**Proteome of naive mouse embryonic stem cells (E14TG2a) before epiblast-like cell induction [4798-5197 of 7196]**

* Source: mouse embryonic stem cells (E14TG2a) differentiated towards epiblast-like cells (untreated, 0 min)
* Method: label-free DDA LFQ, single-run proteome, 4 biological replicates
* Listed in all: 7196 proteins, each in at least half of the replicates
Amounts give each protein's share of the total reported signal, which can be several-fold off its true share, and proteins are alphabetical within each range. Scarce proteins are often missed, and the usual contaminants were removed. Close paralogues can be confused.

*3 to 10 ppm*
* A430005L14Rik (UPF0688 protein C1orf174 homolog)
* Aamdc (Mth938 domain-containing protein)
* Abcd4 (Lysosomal cobalamin transporter ABCD4)
* Ablim2 (Actin-binding LIM protein 2)
* Acd (Adrenocortical dysplasia protein)
* Acox1 (Peroxisomal acyl-coenzyme A oxidase 1)
* Acsf3 (Malonate--CoA ligase ACSF3, mitochondrial)
* Actr5 (Actin-related protein 5)
* Acyp2 (Acylphosphatase-2)
* Ada (Adenosine deaminase)
* Adck5 (Uncharacterized aarF domain-containing protein kinase 5)
* Aff3 (AF4/FMR2 family member 3)
* Agfg2 (Arf-GAP domain and FG repeat-containing protein 2)
* Agpat1 (1-acyl-sn-glycerol-3-phosphate acyltransferase alpha)
* Akap10 (A-kinase anchor protein 10, mitochondrial)
* Akr1e2 (1,5-anhydro-D-fructose reductase)
* Aktip (AKT-interacting protein)
* Aldh1b1 (Aldehyde dehydrogenase X, mitochondrial)
* Alg11 (GDP-Man:Man(3)GlcNAc(2)-PP-Dol alpha-1,2-mannosyltransferase)
* Alg5 (Dolichyl-phosphate beta-glucosyltransferase)
* Alkbh8 (tRNA (carboxymethyluridine(34)-5-O)-methyltransferase ALKBH8)
* Alms1 (Centrosome-associated protein ALMS1)
* Alox5 (Polyunsaturated fatty acid 5-lipoxygenase)
* Ambra1 (Activating molecule in BECN1-regulated autophagy protein 1)
* Amph (Amphiphysin)
* Anapc10 (Anaphase-promoting complex subunit 10)
* Ankrd13a (Ankyrin repeat domain-containing protein 13A)
* Anks1a (Ankyrin repeat and SAM domain-containing protein 1A)
* Apex2 (DNA-(apurinic or apyrimidinic site) endonuclease 2)
* Aqp3 (Aquaporin-3)
* Arhgef28 (Rho guanine nucleotide exchange factor 28)
* Arid1b (AT-rich interactive domain-containing protein 1B)
* Arid4b (AT-rich interactive domain-containing protein 4B)
* Ark2n (Protein ARK2N)
* Arl14ep (ARL14 effector protein)
* Asb6 (Ankyrin repeat and SOCS box protein 6)
* Aspm (Abnormal spindle-like microcephaly-associated protein homolog)
* Atg7 (Ubiquitin-like modifier-activating enzyme ATG7)
* Atp2a3 (Sarcoplasmic/endoplasmic reticulum calcium ATPase 3)
* Atp2c1 (Calcium-transporting ATPase type 2C member 1)
* Auh (Methylglutaconyl-CoA hydratase, mitochondrial)
* Axin1 (Axin-1)
* B4galnt4 (N-acetyl-beta-glucosaminyl-glycoprotein 4-beta-N-acetylgalactosaminyltransferase 1)
* Bacc1 (BPTF-associated chromatin complex component 1)
* Banp (Protein BANP)
* Bcorl1 (BCL-6 corepressor-like protein 1)
* Bltp1 (Bridge-like lipid transfer protein family member 1)
* Brms1 (Breast cancer metastasis-suppressor 1 homolog)
* Btbd17 (BTB/POZ domain-containing protein 17)
* Bud13 (BUD13 homolog)
* C2cd5 (C2 domain-containing protein 5)
* Calb2 (Calretinin)
* Casp8ap2 (CASP8-associated protein 2)
* Casp9 (Caspase-9)
* Castor1 (Cytosolic arginine sensor for mTORC1 subunit 1)
* Casz1 (Zinc finger protein castor homolog 1)
* Cbr4 (3-oxoacyl-[acyl-carrier-protein] reductase)
* Ccdc160 (Coiled-coil domain-containing protein 160)
* Ccdc51 (Mitochondrial potassium channel)
* Ccdc97 (Coiled-coil domain-containing protein 97)
* Ccnb2 (G2/mitotic-specific cyclin-B2)
* Ccnyl1 (Cyclin-Y-like protein 1)
* Cdc26 (Anaphase-promoting complex subunit CDC26)
* Cdca7l (Cell division cycle-associated 7-like protein)
* Cenpu (Centromere protein U)
* Cep170 (Centrosomal protein of 170 kDa)
* Cep57 (Centrosomal protein of 57 kDa)
* Cers5 (Ceramide synthase 5)
* Cfap418 (Cilia- and flagella-associated protein 418)
* Chd3 (Chromodomain helicase DNA binding protein 3)
* Chd6 (Chromodomain-helicase-DNA-binding protein 6)
* Chrac1 (Chromatin accessibility complex protein 1)
* Chtf8 (Chromosome transmission fidelity protein 8 homolog)
* Ciao3 (Cytosolic iron-sulfur assembly component 3)
* Ckap2l (Cytoskeleton-associated protein 2-like)
* Clk1 (Dual specificity protein kinase CLK1)
* Cmc1 (COX assembly mitochondrial protein homolog)
* Cnp (2',3'-cyclic-nucleotide 3'-phosphodiesterase)
* Commd7 (COMM domain-containing protein 7)
* Coq7 (NADPH-dependent 3-demethoxyubiquinone 3-hydroxylase, mitochondrial)
* Crbn (Protein cereblon)
* Creld1 (Protein disulfide isomerase Creld1)
* Csnk1g1 (Casein kinase I isoform gamma-1)
* Ctf1 (Cardiotrophin-1)
* Ctsf (Cathepsin F)
* Ctu1 (Cytoplasmic tRNA 2-thiolation protein 1)
* Cyb5r4 (Cytochrome b5 reductase 4)
* Dcun1d3 (DCN1-like protein 3)
* Ddx19b (RNA helicase)
* Ddx28 (Probable ATP-dependent RNA helicase DDX28)
* Dennd2b (DENN domain-containing protein 2B)
* Dgat1 (Diacylglycerol O-acyltransferase 1)
* Dgkz (Diacylglycerol kinase zeta)
* Dmac1 (Distal membrane-arm assembly complex protein 1)
* Dnah8 (Dynein axonemal heavy chain 8)
* Dnm3 (Dynamin-3)
* Dnttip1 (Deoxynucleotidyltransferase terminal-interacting protein 1)
* Dpm3 (Dolichol-phosphate mannosyltransferase subunit 3)
* Dsg4 (Desmoglein-4)
* Dsn1 (Kinetochore-associated protein DSN1 homolog)
* Dtnb (Dystrobrevin beta)
* Dzip3 (E3 ubiquitin-protein ligase DZIP3)
* Edem3 (ER degradation-enhancing alpha-mannosidase-like protein 3)
* Efr3a (Protein EFR3 homolog A)
* Ei24 (Etoposide-induced protein 2.4)
* Eif4ebp2 (Eukaryotic translation initiation factor 4E-binding protein 2)
* Elf2 (ETS-related transcription factor Elf-2)
* Elf3 (ETS-related transcription factor Elf-3)
* Elovl5 (Very long chain fatty acid elongase 5)
* Emc10 (ER membrane protein complex subunit 10)
* Emc4 (ER membrane protein complex subunit 4)
* Endog (Endonuclease G, mitochondrial)
* Engase (Cytosolic endo-beta-N-acetylglucosaminidase)
* Eno3 (Beta-enolase)
* Epcam (Epithelial cell adhesion molecule)
* Ercc1 (DNA excision repair protein ERCC-1)
* Erich1 (Glutamate rich 1)
* Esrp1 (Epithelial splicing regulatory protein 1)
* Ess2 (Splicing factor ESS-2 homolog)
* Evi5 (Ecotropic viral integration site 5 protein)
* Exd2 (Exonuclease 3'-5' domain-containing protein 2)
* Fam107b (Protein FAM107B)
* Fam32a (Protein FAM32A)
* Fancf (Fanconi anemia group F protein)
* Fars2 (Phenylalanine--tRNA ligase, mitochondrial)
* Fbxl20 (F-box/LRR-repeat protein 20)
* Fbxo2 (F-box only protein 2)
* Fbxo28 (F-box only protein 28)
* Fbxo3 (F-box only protein 3)
* Fbxo5 (F-box only protein 5)
* Fhip1b (FHF complex subunit HOOK-interacting protein 1B)
* Fn3krp (Ketosamine-3-kinase)
* Foxk1 (Forkhead box protein K1)
* Foxp4 (Forkhead box protein P4)
* Foxred1 (FAD-dependent oxidoreductase domain-containing protein 1)
* Frmd8 (FERM domain-containing protein 8)
* Fry (Protein furry homolog)
* Fundc2 (FUN14 domain-containing protein 2)
* Fuom (Fucose mutarotase)
* Fxn (Frataxin, mitochondrial)
* Ggct (Gamma-glutamylcyclotransferase)
* Ggt1 (Glutathione hydrolase 1 proenzyme)
* Gkap1 (G kinase-anchoring protein 1)
* Glrx2 (Glutaredoxin-2, mitochondrial)
* Gm14295 (Novel KRAB box and zinc finger, C2H2 type domain containing protein)
* Gm9 (Predicted gene 9)
* Gnaq (Guanine nucleotide-binding protein G(q) subunit alpha)
* Gnpda2 (Glucosamine-6-phosphate deaminase 2)
* Golga7 (Golgin subfamily A member 7)
* Golt1b (Vesicle transport protein GOT1B)
* Gosr1 (Golgi SNAP receptor complex member 1)
* Gpaa1 (GPI-anchor transamidase component GPAA1)
* Gpatch11 (G patch domain-containing protein 11)
* Gpr107 (Protein GPR107)
* Gspt2 (Eukaryotic peptide chain release factor GTP-binding subunit ERF3B)
* Gys1 (Glycogen [starch] synthase, muscle)
* H2bc1 (Histone H2B type 1-A)
* Heatr6 (HEAT repeat-containing protein 6)
* Hemk2 (Methyltransferase HEMK2)
* Herc1 (HECT-type E3 ubiquitin transferase)
* Hic2 (Hypermethylated in cancer 2 protein)
* Hif1an (Hypoxia-inducible factor 1-alpha inhibitor)
* Hmgcr (3-hydroxy-3-methylglutaryl-coenzyme A reductase)
* Homer1 (Homer protein homolog 1)
* Hpdl (4-hydroxyphenylpyruvate dioxygenase-like protein)
* Ier3ip1 (Immediate early response 3-interacting protein 1)
* Ift43 (Intraflagellar transport protein 43 homolog)
* Igsf8 (Immunoglobulin superfamily member 8)
* Ikbip (Inhibitor of nuclear factor kappa-B kinase-interacting protein)
* Ing4 (Inhibitor of growth protein 4)
* Irak3 (Interleukin-1 receptor-associated kinase 3)
* Irf3 (Interferon regulatory factor 3)
* Itpr1 (Inositol 1,4,5-trisphosphate-gated calcium channel ITPR1)
* Kank4 (KN motif and ankyrin repeat domain-containing protein 4)
* Kansl2 (KAT8 regulatory NSL complex subunit 2)
* Kansl3 (KAT8 regulatory NSL complex subunit 3)
* Kbtbd8 (Kelch repeat and BTB domain-containing protein 8)
* Kdm4b (Lysine-specific demethylase 4B)
* Kdm5a (Lysine-specific demethylase 5A)
* Keap1 (Kelch-like ECH-associated protein 1)
* Klf4 (Krueppel-like factor 4)
* Klf8 (Krueppel-like factor 8)
* Krt18 (Keratin, type I cytoskeletal 18)
* Ldb1 (LIM domain-binding protein 1)
* Ldlr (Low-density lipoprotein receptor)
* Lemd2 (LEM domain-containing protein 2)
* Lpin1 (Phosphatidate phosphatase LPIN1)
* Lrch1 (Leucine-rich repeat and calponin homology domain-containing protein 1)
* Lrrc1 (Leucine-rich repeat-containing protein 1)
* Lrrc34 (Leucine-rich repeat-containing protein 34)
* Lrrfip1 (Leucine-rich repeat flightless-interacting protein 1)
* Mad2l1bp (MAD2L1-binding protein)
* Map10 (Microtubule-associated protein 10)
* Map4k1 (Mitogen-activated protein kinase kinase kinase kinase 1)
* Map4k3 (Mitogen-activated protein kinase kinase kinase kinase 3)
* Map6 (Microtubule-associated protein 6)
* Map7d1 (MAP7 domain-containing protein 1)
* Mapda (N6-Methyl-AMP deaminase)
* Mast4 (Microtubule-associated serine/threonine-protein kinase 4)
* Mboat7 (Membrane-bound acylglycerophosphatidylinositol O-acyltransferase MBOAT7)
* Mcrip1 (Mapk-regulated corepressor-interacting protein 1)
* Med11 (Mediator of RNA polymerase II transcription subunit 11)
* Med30 (Mediator of RNA polymerase II transcription subunit 30)
* Mettl26 (Methyltransferase-like 26)
* Mff (Mitochondrial fission factor)
* Mgat2 (Alpha-1,6-mannosyl-glycoprotein 2-beta-N-acetylglucosaminyltransferase)
* Mios (GATOR2 complex protein MIOS)
* Mis18bp1 (Mis18-binding protein 1)
* Mitd1 (MIT domain-containing protein 1)
* Mkln1 (Muskelin)
* Mlst8 (Target of rapamycin complex subunit LST8)
* Mmrn2 (Multimerin-2)
* Mob2 (MOB kinase activator 2)
* Mospd2 (Motile sperm domain-containing protein 2)
* Mrps12 (Small ribosomal subunit protein uS12m)
* Mrps18a (Large ribosomal subunit protein mL66)
* Mtco1 (Cytochrome c oxidase subunit 1)
* Mterf2 (Transcription termination factor 2, mitochondrial)
* Mtmr14 (Phosphatidylinositol-3,5-bisphosphate 3-phosphatase MTMR14)
* Mtmr3 (Phosphatidylinositol-3,5-bisphosphate 3-phosphatase MTMR3)
* Mtnd5 (NADH-ubiquinone oxidoreductase chain 5)
* Mtres1 (Mitochondrial transcription rescue factor 1)
* Nabp1 (SOSS complex subunit B2)
* Nbeal1 (Neurobeachin like 1)
* Nbeal2 (Neurobeachin-like protein 2)
* Ncoa1 (Nuclear receptor coactivator 1)
* Ndor1 (NADPH-dependent diflavin oxidoreductase 1)
* Ndrg2 (Protein NDRG2)
* Ndrg3 (Protein NDRG3)
* Nek3 (Serine/threonine-protein kinase Nek3)
* Nek7 (Serine/threonine-protein kinase Nek7)
* Ngrn (Neugrin)
* Nlrc4 (NLR family CARD domain-containing protein 4)
* Nol12 (Nucleolar protein 12)
* Npat (Protein NPAT)
* Nras (GTPase NRas)
* Nrm (Nurim)
* Nsd2 (Histone-lysine N-methyltransferase NSD2)
* Nsl1 (Kinetochore-associated protein NSL1 homolog)
* Nt5c3a (Cytosolic 5'-nucleotidase 3A)
* Numb (Protein numb homolog)
* Obi1 (ORC ubiquitin ligase 1)
* Os9 (Protein OS-9)
* Osbpl8 (Oxysterol-binding protein-related protein 8)
* Pacsin1 (Protein kinase C and casein kinase substrate in neurons protein 1)
* Pan3 (PAN2-PAN3 deadenylation complex subunit Pan3)
* Pank1 (Pantothenate kinase 1)
* Parp9 (Protein mono-ADP-ribosyltransferase PARP9)
* Pcbd2 (Pterin-4-alpha-carbinolamine dehydratase 2)
* Pde6d (Retinal rod rhodopsin-sensitive cGMP 3',5'-cyclic phosphodiesterase subunit delta)
* Pdlim7 (PDZ and LIM domain protein 7)
* Pdzd2 (PDZ domain-containing protein 2)
* Pdzrn3 (E3 ubiquitin-protein ligase PDZRN3)
* Pecam1 (Platelet endothelial cell adhesion molecule)
* Pex7 (Peroxisomal targeting signal 2 receptor)
* Pgs1 (CDP-diacylglycerol--glycerol-3-phosphate 3-phosphatidyltransferase, mitochondrial)
* Phactr4 (Phosphatase and actin regulator 4)
* Phf2 (Lysine-specific demethylase PHF2)
* Pik3cb (Phosphatidylinositol 4,5-bisphosphate 3-kinase catalytic subunit beta isoform)
* Plaat3 (Phospholipase A and acyltransferase 3)
* Plekhm1 (Pleckstrin homology domain-containing family M member 1)
* Pnpla2 (Patatin-like phospholipase domain-containing protein 2)
* Pole4 (DNA polymerase epsilon subunit 4)
* Polr3g (DNA-directed RNA polymerase III subunit RPC7)
* Ppard (Peroxisome proliferator-activated receptor delta)
* Ppp1r18 (Phostensin)
* Ppp1r1a (Protein phosphatase 1 regulatory subunit 1A)
* Prdm2 (PR domain zinc finger protein 2)
* Prepl (Prolyl endopeptidase-like)
* Pros1 (Vitamin K-dependent protein S)
* Prr11 (Proline-rich protein 11)
* Prr14l (Proline rich 14-like)
* Pstk (L-seryl-tRNA(Sec) kinase)
* Ptpn13 (Tyrosine-protein phosphatase non-receptor type 13)
* Pttg1 (Securin)
* Q3TTL0 (Uncharacterized protein C3orf38 homolog)
* Q9D7E4 (UPF0449 protein C19orf25 homolog)
* Qsox2 (Sulfhydryl oxidase 2)
* R3hcc1 (R3H and coiled-coil domain-containing protein 1)
* Rab34 (Ras-related protein Rab-34)
* Rabac1 (Prenylated Rab acceptor protein 1)
* Rad54l (DNA repair and recombination protein RAD54-like)
* Ralbp1 (RalA-binding protein 1)
* Ralgapb (Ral GTPase-activating protein subunit beta)
* Rap1a (Ras-related protein Rap-1A)
* Rbl1 (Retinoblastoma-like protein 1)
* Rbms1 (RNA-binding motif, single-stranded-interacting protein 1)
* Rbms2 (RNA-binding motif, single-stranded-interacting protein 2)
* Rex1bd (Required for excision 1-B domain-containing protein)
* Rfk (Riboflavin kinase)
* Rfx2 (DNA-binding protein RFX2)
* Rlf (Rearranged L-myc fusion sequence)
* Rmi1 (RecQ-mediated genome instability protein 1)
* Rmnd5a (E3 ubiquitin-protein ligase RMND5A)
* Ror2 (Tyrosine-protein kinase transmembrane receptor ROR2)
* rp9 (Retinitis pigmentosa 9 protein homolog)
* Rraga (Ras-related GTP-binding protein A)
* S100pbp (S100P-binding protein)
* Sap25 (Histone deacetylase complex subunit SAP25)
* Sbf1 (Myotubularin-related protein 5)
* Scaper (S phase cyclin A-associated protein in the ER)
* Schip1 (Schwannomin-interacting protein 1)
* Sco2 (Protein SCO2 homolog, mitochondrial)
* Scrn3 (Secernin-3)
* Sdhaf4 (Succinate dehydrogenase assembly factor 4, mitochondrial)
* Sec61g (Protein transport protein Sec61 subunit gamma)
* Secisbp2 (Selenocysteine insertion sequence-binding protein 2)
* Septin6 (Septin-6)
* Setd6 (N-lysine methyltransferase SETD6)
* Sfxn2 (Sideroflexin-2)
* Sgo1 (Shugoshin 1)
* Sgsm3 (Small G protein signaling modulator 3)
* Sik3 (Serine/threonine-protein kinase SIK3)
* Sin3b (Paired amphipathic helix protein Sin3b)
* Sipa1l1 (Signal-induced proliferation-associated 1-like protein 1)
* Sirt2 (NAD-dependent protein deacetylase sirtuin-2)
* Slc12a6 (Solute carrier family 12 member 6)
* Slc44a2 (Choline transporter-like protein 2)
* Slc6a11 (Sodium- and chloride-dependent GABA transporter 3)
* Slc6a8 (Sodium- and chloride-dependent creatine transporter 1)
* Smc1b (Structural maintenance of chromosomes protein 1B)
* Snap47 (Synaptosomal-associated protein 47)
* Snapin (SNARE-associated protein Snapin)
* Snrnp27 (U4/U6.U5 small nuclear ribonucleoprotein 27 kDa protein)
* Spag9 (C-Jun-amino-terminal kinase-interacting protein 4)
* Sparc (SPARC)
* Specc1l (Cytospin-A)
* Sphk2 (Sphingosine kinase 2)
* Stim1 (Stromal interaction molecule 1)
* Stim2 (Stromal interaction molecule 2)
* Stk26 (Serine/threonine-protein kinase 26)
* Stk31 (Serine/threonine-protein kinase 31)
* Stx7 (Syntaxin-7)
* Susd2 (Sushi domain-containing protein 2)
* Synrg (Synergin gamma)
* Taf8 (Transcription initiation factor TFIID subunit 8)
* Tango2 (Transport and Golgi organization 2 homolog)
* Tatdn1 (Deoxyribonuclease TATDN1)
* Tax1bp3 (Tax1-binding protein 3)
* Tbc1d24 (TBC1 domain family member 24)
* Tbrg1 (Transforming growth factor beta regulator 1)
* Tcf3 (Transcription factor E2-alpha)
* Tef (Thyrotroph embryonic factor)
* Tent4b (Terminal nucleotidyltransferase 4B)
* Timm10b (Mitochondrial import inner membrane translocase subunit Tim10 B)
* Timm22 (Mitochondrial import inner membrane translocase subunit Tim22)
* Tm7sf3 (Transmembrane 7 superfamily member 3)
* Tm9sf1 (Transmembrane 9 superfamily member 1)
* Tmem205 (Transmembrane protein 205)
* Tmem30a (Cell cycle control protein 50A)
* Tmem9 (Proton-transporting V-type ATPase complex assembly regulator TMEM9)
* Tprg1l (Tumor protein p63-regulated gene 1-like protein)
* Tradd (Tumor necrosis factor receptor type 1-associated DEATH domain protein)
* Tram1 (Translocating chain-associated membrane protein 1)
* Trap1a (Tumor rejection antigen P815A)
* Trappc1 (Trafficking protein particle complex subunit 1)
* Trappc10 (Trafficking protein particle complex subunit 10)
* Trappc6b (Trafficking protein particle complex subunit 6B)
* Triap1 (TP53-regulated inhibitor of apoptosis 1)
* Trim2 (Tripartite motif-containing protein 2)
* Trim23 (E3 ubiquitin-protein ligase TRIM23)
* Trim56 (E3 ubiquitin-protein ligase TRIM56)
* Trim6 (Tripartite motif-containing protein 6)
* Trmt13 (tRNA:m(4)X modification enzyme TRM13 homolog)
* Tsc1 (Hamartin)
* Tsen2 (tRNA-splicing endonuclease subunit Sen2)
* Tspan14 (Tetraspanin-14)
* Ttc13 (Tetratricopeptide repeat domain 13)
* Ttc28 (Tetratricopeptide repeat protein 28)
* Tut7 (Terminal uridylyltransferase 7)
* Txnip (Thioredoxin-interacting protein)
* Txnrd2 (Thioredoxin reductase 2, mitochondrial)
* Tyw3 (tRNA wybutosine-synthesizing protein 3 homolog)
* Ubac1 (Ubiquitin-associated domain-containing protein 1)
* Ube2e1 (Ubiquitin-conjugating enzyme E2 E1)
* Ube2f (NEDD8-conjugating enzyme UBE2F)
* Ube2t (Ubiquitin-conjugating enzyme E2 T)
* Usp45 (Ubiquitin carboxyl-terminal hydrolase 45)
* Uxt (Protein UXT)
* Vamp8 (Vesicle-associated membrane protein 8)
* Vps4a (Vacuolar protein sorting-associated protein 4A)
* Wdr45b (WD repeat domain phosphoinositide-interacting protein 3)
* Wdr7 (WD repeat-containing protein 7)
* Wdr73 (Integrator complex assembly factor WDR73)
* Wdr83 (WD repeat domain-containing protein 83)
* Wee1 (Wee1-like protein kinase)
* Wfs1 (Wolframin)
* Wrap53 (Telomerase Cajal body protein 1)
* Wwox (WW domain-containing oxidoreductase)
* Xrcc4 (DNA repair protein XRCC4)
* Zbtb7a (Zinc finger and BTB domain-containing protein 7A)
* Zcchc10 (Zinc finger CCHC domain-containing protein 10)
* Zfyve26 (Zinc finger FYVE domain-containing protein 26)
* Znf142 (Zinc finger protein 142)
* Znf148 (Zinc finger protein 148)
* Znf185 (Zinc finger protein 185)
* Znf296 (Zinc finger protein 296)
* Znf687 (Zinc finger protein 687)
* Znf740 (Zinc finger protein 740)
* Zranb3 (DNA annealing helicase and endonuclease ZRANB3)